Title: Oryza sativa LOC_Os12g38640 (Expressed protein)

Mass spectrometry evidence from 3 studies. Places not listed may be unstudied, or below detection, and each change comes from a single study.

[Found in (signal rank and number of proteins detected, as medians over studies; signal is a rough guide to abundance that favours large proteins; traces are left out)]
  leaf (Oryza sativa with Magnaporthe oryzae): no. 250 of 2300 (1 study)
  seedling: no. 890 of 4200 (1 study)
  shoot (Oryza sativa with Rhizoctonia solani): no. 1700 of 4300 (1 study)
  shoot: no. 2000 of 4300 (1 study)